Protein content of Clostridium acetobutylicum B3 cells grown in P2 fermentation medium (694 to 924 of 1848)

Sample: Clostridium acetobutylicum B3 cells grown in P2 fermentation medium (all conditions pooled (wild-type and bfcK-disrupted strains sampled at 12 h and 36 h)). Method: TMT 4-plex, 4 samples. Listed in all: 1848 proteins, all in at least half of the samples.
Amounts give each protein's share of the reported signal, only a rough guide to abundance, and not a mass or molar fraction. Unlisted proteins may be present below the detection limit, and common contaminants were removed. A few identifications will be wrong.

- Penicillin-binding protein (CA_C0506)	0.043%
- Two component regulator three Y domain-containing protein (CA_C2678)	0.043%
- GTPase Era (era)	0.043%
- Uncharacterized protein, homolog HI1244 from Haemophilus influenzae (CA_C2185)	0.043%
- Possible homocysteine S-methyltransferase (CA_C3348)	0.043%
- Small ribosomal subunit protein bS20 (rpsT)	0.043%
- GAF domain-containing protein (CA_C2110)	0.043%
- Deoxyuridine 5'-triphosphate nucleotidohydrolase (dut)	0.043%
- Transcriptional regulator (HTH_ARAC-domain) (CA_C0426)	0.043%
- HIT family hydrolase (CA_C1287)	0.043%
- Oligopeptide ABC transporter, permease component (oppB)	0.043%
- Glutamyl-tRNA(Gln) amidotransferase subunit C 2 (gatC2)	0.043%
- Transcriptional regulator, fadR family (CA_C3502)	0.042%
- ABC-type polar amino acid transport system, ATPase component (CA_C0879)	0.042%
- Uncharaterized conserved protein, YOME B.subtilis ortholog (CA_C2630)	0.042%
- Na+ ABC transporter (ATP-binding protein), NATA (natA)	0.042%
- TPR-repeat-containing protein (CA_C2998)	0.042%
- Predicted dehydrogenase (CA_C3400)	0.042%
- Mannose-specific phosphotransferase system component IID (ptnd)	0.042%
- Uncharacterized protein, probably surface-located (CA_C1080)	0.042%
- 4-diphosphocytidyl-2-C-methyl-D-erythritol kinase (ispE)	0.042%
- RHH_1 domain-containing protein (CA_P0176)	0.042%
- Trehalose/maltose hydrolase (Phosphorylase) (CA_C2685)	0.042%
- tRNA uridine 5-carboxymethylaminomethyl modification enzyme MnmG (mnmG)	0.041%
- Ribose-phosphate pyrophosphokinase (prs)	0.041%
- Large ribosomal subunit protein bL28 (rpmB)	0.041%
- TPR-repeat-containing protein (CA_C3694)	0.041%
- Signal recognition particle receptor FtsY (ftsY)	0.041%
- Uncharacterized protein, YABG B.subtilis ortholog (CA_C2905)	0.041%
- L-lactate dehydrogenase 1 (ldh1)	0.041%
- Cysteine synthase (CA_C0931)	0.041%
- GntR family HTH transcriptional regulator (CA_P0006)	0.041%
- Ribonuclease D (rnd)	0.041%
- DNA integrity scanning protein DisA (disA)	0.041%
- Predicted P-loop kinase or ATPase distantly related to phosphoenolpyruvate carboxykinase (CA_C0975)	0.041%
- Phosphoribosyl-AMP cyclohydrolase (hisI)	0.041%
- ABC-type sulfate transporter, ATPase component (CA_C0107)	0.041%
- Large ribosomal subunit protein bL17 (rplQ)	0.04%
- Predicted membrane protein (CA_C0739)	0.04%
- Dihydroorotase (pyrC)	0.04%
- Probable transcriptional regulatory protein CA_C2295 (CA_C2295)	0.04%
- Chemotaxis protein methyltransferase, cheR (cheR)	0.04%
- Uncharacterized protein (CA_P0158)	0.04%
- Zinc finger domain (CA_C0635)	0.04%
- 33 kDa chaperonin (hslO)	0.04%
- Predicted UDP-glucose 6-dehydrogenase (CA_C3310)	0.04%
- DegV domain-containing protein CA_C0948 (CA_C0948)	0.04%
- PTS system, fructose(Mannose)-specific IIA component (CA_C1457)	0.039%
- Endoribonuclease YbeY (ybeY)	0.039%
- Collagenase family protease (CA_C2341)	0.039%
- Archaeal-type Fe-S oxidoreductase (CA_P0173)	0.039%
- DNA topoisomerase 3 (topB)	0.039%
- Ribosome-binding factor A (rbfA)	0.039%
- Cysteine--tRNA ligase (cysS)	0.039%
- Probable 2-phosphosulfolactate phosphatase (comB)	0.039%
- Putative intracellular protease/amidase, ThiJ family (CA_C1629)	0.039%
- UvrABC system protein C (uvrC)	0.039%
- Adenylyl-sulfate kinase (cysC)	0.039%
- Dioxygenase related to 2-nitropropane dioxygenase (CA_C3576)	0.039%
- Uncharacterized protein, ortholog of Thermotoga (4980645) (CA_C1623)	0.039%
- Homoserine kinase (thrB)	0.039%
- 7,8-dihydroneopterin aldolase (folA)	0.039%
- NifU homolog involved in Fe-S cluster formation (CA_C3292)	0.039%
- Ribosomal RNA small subunit methyltransferase H (rsmH)	0.038%
- Lipoprotein (CA_C0220)	0.038%
- dTTP/UTP pyrophosphatase (CA_C1240)	0.038%
- Cobyric acid synthase (cobQ)	0.038%
- Small ribosomal subunit protein uS13 (rpsM)	0.038%
- FMN-dependent NADH:quinone oxidoreductase 1 (azoR1)	0.038%
- DNA segregation ATP-ase FtsK/SpoIIIE (Three ATPases), contains FHA domain (CA_C0408)	0.038%
- Predicted acetyltransferase (CA_C1416)	0.038%
- Deoxycytidylate deaminase (CA_C2876)	0.038%
- tRNA (guanine-N(7)-)-methyltransferase (trmB)	0.038%
- DUF1540 domain-containing protein (CA_C3540)	0.038%
- Uncharacterized protein CA_C1697 (CA_C1697)	0.038%
- Uncharacterized protein, containing cell adhesion domain and ChW-repeats (CA_C3278)	0.038%
- Folylpolyglutamate synthase (folC)	0.038%
- Activator of Hsp90 ATPase homologue 1/2-like C-terminal domain-containing protein (CA_C2025)	0.038%
- Peptide deformylase 2 (def2)	0.037%
- Small ribosomal subunit protein uS17 (rpsQ)	0.037%
- Nudix (MutT) family hydrolase (CA_C1854)	0.037%
- Ribosomal protein uS12 methylthiotransferase RimO (rimO)	0.037%
- 3-oxoacyl-(Acyl-carrier-protein) synthase (pksF)	0.037%
- TldD protein (CA_C1828)	0.037%
- Putative gluconeogenesis factor (CA_C0512)	0.037%
- Putative regulatory protein CA_C1717 (CA_C1717)	0.037%
- Glycosyltransferase fused to TPR-repeat domain (CA_C3308)	0.037%
- Uncharacterized protein (CA_C0558)	0.037%
- Predicted rRNA methylase, YQXC B.subtilis ortholog (CA_C2076)	0.037%
- Uncharacterized, ortholog of YgaT gene of B.subtillis (CA_P0036)	0.037%
- Probable transaldolase (tal)	0.037%
- Cystathionine beta-lyase family protein, YNBB B.subtilis ortholog (CA_C1833)	0.037%
- DUF2935 domain-containing protein (CA_C3450)	0.037%
- 4-hydroxy-tetrahydrodipicolinate synthase 2 (dapA2)	0.036%
- Uncharacterized conserved protein (CA_C0769)	0.036%
- Molybdopterin biosynthesis enzyme, moaB (moaB)	0.036%
- Similar to beta-lactamase (CA_C0181)	0.036%
- ABC-type transport system, ATPase component (CA_C1998)	0.036%
- Uncharacterized protein (CA_C2984)	0.036%
- ATP synthase subunit delta (atpH)	0.036%
- Ankyrin repeats containing protein (CA_C1641)	0.036%
- Carboxyl esterase, a/b hydrolase (lipg)	0.036%
- ACP_syn_III domain-containing protein (CA_P0134)	0.036%
- Small ribosomal subunit protein bS16 (rpsP)	0.036%
- Endoglucanase, aminopeptidase M42 family (CA_C0215)	0.036%
- Dihydroorotate dehydrogenase B (NAD(+)), electron transfer subunit (pyrK)	0.036%
- Type II restriction enzyme, methylase subunit (CA_C3535)	0.036%
- ATP-dependent RNA helicase, superfamily II (CA_C0784)	0.036%
- Glycosyltransferase (CA_C2324)	0.035%
- Predicted xylanase/chitin deacetylase (CA_C1037)	0.035%
- Possible phosphoglycerate dehydrogenase (CA_C2945)	0.035%
- Uncharacterized conserved protein (CA_C0556)	0.035%
- Nitroreductase family protein (CA_C3314)	0.035%
- Cystathionine gamma-synthase (CA_C0390)	0.035%
- Cobyric acid synthase CobQ (CA_C0961)	0.035%
- Zn-dependent metalloprotease, insulinase family (CA_C1654)	0.035%
- CBS-domain containing protein, YHDP B.subtilis ortholog (CA_C0460)	0.035%
- Bifunctional protein PyrR (pyrR)	0.035%
- Uncharacterized conserved protein YjbQ/UPF0047 family, ortholog yugU B.subtilis (CA_C0907)	0.035%
- Glutamate dehydrogenase (CA_C0737)	0.035%
- Predicted dehydrogenase, YULF B.subtilis ortholog (CA_C1231)	0.035%
- Thiol peroxidase (tpx)	0.034%
- Adenosine deaminase (add)	0.034%
- Cell division ATP-binding protein FtsE (ftsE)	0.034%
- Fe-S oxidoreductases (CA_C1286)	0.034%
- Elongation factor P (efp)	0.034%
- Chemotaxis protein CheV ortholog (CheW-like adaptor domain and CheY-like reciever domain) (chev)	0.034%
- Signal transduction histidine kinase (CA_C3319)	0.034%
- FeS oxidoreductases (HEMK related) YHAV B.subtilis ortholog (CA_C2271)	0.034%
- YhfM-like domain-containing protein (CA_C2983)	0.034%
- Enzyme of dihydrofolate reductase family, ortholog YWFD B.subtilis (CA_C1495)	0.034%
- GTPase Obg (obg)	0.034%
- Cyclic beta 1-2 glucan synthetase (CA_C0609)	0.034%
- Glycosyltransferase (CA_C2313)	0.034%
- RNA polymerase sigma-54 factor (rpoN)	0.034%
- S-adenosylmethionine-dependent methyltransferase (CA_C2827)	0.034%
- Predicted RNA-binding protein Jag, SpoIIIJ-associated (jag)	0.034%
- Nitroreductase family protein (CA_C0748)	0.034%
- Uncharacterized protein homolog YKRK B. subtilis (CA_C0314)	0.034%
- Large ribosomal subunit protein uL13 (rplM)	0.034%
- Serine/threonine protein kinase fused to TPR repeats domain (CA_C0404)	0.034%
- Nucleoid-associated protein CA_C0126 (CA_C0126)	0.034%
- Small ribosomal subunit protein uS15 (rpsO)	0.034%
- LPS glycosyltransferase (CA_C1053)	0.034%
- Sugar ABC-transporter, ATP-ase component (CA_C0703)	0.033%
- Spore coat protein F (CotF) family protein (CA_C3317)	0.033%
- Contains cell adhesion domain (CA_C2107)	0.033%
- Acetolactate synthase, small subunit (ilvN)	0.033%
- Beta-glucosidase (CA_C0385)	0.033%
- Probable phosphatase CA_C0509 (CA_C0509)	0.033%
- Uncharacterized protein (CA_C0996)	0.033%
- HTH transcriptional regulator TetR/AcrR family (CA_P0100)	0.033%
- ESAT-6-like protein (CA_C0040)	0.033%
- NADPH dehydrogenase (namA)	0.033%
- Diverged glycosyltransferase domain containing protein (CA_C2326)	0.033%
- Uncharacterized conserved membrane protein (CA_C2436)	0.033%
- 2,3,4,5-tetrahydropyridine-2,6-dicarboxylate N-acetyltransferase (dapH)	0.033%
- UPF0237 protein CA_C0478 (CA_C0478)	0.033%
- Permease IIC component (licC)	0.033%
- ABC-type multidrug/protein/lipid transport system, ATPase component (CA_C3282)	0.032%
- Uracil phosphoribosyltransferase (upp)	0.032%
- TPR repeats containing protein (CA_C0324)	0.032%
- Uncharacterized conserved membrane protein, SapB/MtgC family (CA_C3658)	0.032%
- Ribosome maturation factor RimM (rimM)	0.032%
- Possible elongation subunit of DNA-dependent DNA polymerase (CA_C0978)	0.032%
- ABC-type polar amino acid transport system, ATPase component (CA_C3618)	0.032%
- Exodeoxyribonuclease (ExoA) (exoA)	0.032%
- Large ribosomal subunit protein bL31 (rpmE)	0.032%
- Polysaccharide ABC transporter, ATPase component (CA_C2328)	0.032%
- Methyl-accepting chemotaxis protein, contain HAMP domain (CA_C0909)	0.032%
- Antibiotic-resistance protein, alpha/beta superfamily hydrolase (CA_P0133)	0.032%
- Activator of 2-hydroxyglutaryl-CoA dehydratase (CA_C2428)	0.032%
- Uncharacterized protein (CA_C2446)	0.031%
- Similar to toxic anion resistance protein terA, ortholog of YCEH B.subtilis (CA_C1411)	0.031%
- Aspartokinase (dapG)	0.031%
- Cystathionine gamma-synthase (metB)	0.031%
- Transcriptional regulator CtsR (CA_C3192)	0.031%
- SsrA-binding protein (smpB)	0.031%
- Uncharacterized conserved protein (CA_C2549)	0.031%
- Molybdate-binding periplasmic protein (CA_C0281)	0.031%
- Uncharacterized protein (CA_C1270)	0.031%
- Flagellar basal body protein (flgE)	0.031%
- Cytidylate kinase (cmk)	0.031%
- Predicted transcriptional regulator (CA_C0549)	0.031%
- Nuclease SbcCD subunit C (sbcC)	0.031%
- 6-phospho-beta-glucosidase (CA_C0743)	0.031%
- Transcriptional regulators, MarR/EmrR family (CA_C1569)	0.031%
- Isoprenyl transferase (uppS)	0.031%
- Possible glucoamylase (Diverged), 15 family (CA_C2810)	0.031%
- Fumarate hydratase, subunit A (N-terminal domain of FumA E.coli) class I (CA_C3091)	0.031%
- Uracil-DNA glycosylase (CA_C2997)	0.031%
- DNA-directed RNA polymerase subunit omega (rpoZ)	0.031%
- CBS domains (CA_C0678)	0.031%
- rRNA methylase, YACO B.subtilis ortholog (CA_C3154)	0.031%
- Carboxylic ester hydrolase (pnba)	0.031%
- Uronate isomerase (uxaC)	0.031%
- Uncharacterized isomerase CA_C3446 (CA_C3446)	0.031%
- DUF4867 domain-containing protein (CA_C2611)	0.03%
- Protein from bacterioferritin family (CA_C1633)	0.03%
- Small conserved protein, ortholog of YAAA B.subtilis (CA_C0003)	0.03%
- Glycosyltransferase (CA_C2175)	0.03%
- Phosphoesterase (CA_C2749)	0.03%
- Nitroreductase family protein (CA_C1418)	0.03%
- Glycerol dehydrogenase (CA_C1626)	0.03%
- ABC ATPase containing transporter (CA_P0073)	0.03%
- Fusion of predicted Zn-dependent amidase/peptidase (Cell wall hydrolase/DD-carboxypeptidase family) and uncharacterized domain of ErfK family peptodoglycan-binding domain (CA_C1822)	0.03%
- Predicted membrane protein (CA_C2429)	0.03%
- Ribosomal protein S1 domain family protein (CA_C3206)	0.03%
- ABC-type probable sulfate transporter, periplasmic binding protein (CA_C0106)	0.03%
- Precorrin isomerase, cbiC (cbiC)	0.03%
- Uncharacterized protein (CA_C1055)	0.03%
- dCTP deaminase, dUMP-forming (dcd)	0.03%
- Predicted dehydrogenase with iron-sulfur domain (CA_C0012)	0.03%
- D-aminoacyl-tRNA deacylase (dtd)	0.03%
- DUF1292 domain-containing protein (CA_C2228)	0.03%
- Adenilate cyclase, class2 (Thermophilic) (CA_C0650)	0.03%
- DegV domain-containing protein CA_C0701 (CA_C0701)	0.03%
- ESAT-6-like protein (CA_C0411)	0.03%
- Membrane associated methyl-accepting chemotaxis protein (With HAMP domain) (CA_C2746)	0.03%
- Predicted hydrolase of the HAD superfamily (CA_C0522)	0.03%
- Putative polygalacturonase (Pectinase) (CA_C0355)	0.03%
- Cytidine deaminase (CA_C1544)	0.03%
- Dipeptidyl aminopeptidase/acylaminoacyl-peptidase related protein (CA_C3402)	0.029%
- DUF1836 domain-containing protein (CA_C0881)	0.029%
- Indolepyruvate ferredoxin oxidoreductase, subunit beta (iorB)	0.029%
- DegV domain-containing protein CA_C3284 (CA_C3284)	0.029%
- Spore coat protein F (CA_C0614)	0.029%
- Possible transcriptional regulator, containing DNA-binding domain of xre family (CA_C3695)	0.029%
- DNA polymerase III subunit alpha (dnaE)	0.029%
- Large ribosomal subunit protein bL36 (rpmJ)	0.029%
- Xanthine phosphoribosyltransferase (xpt)	0.029%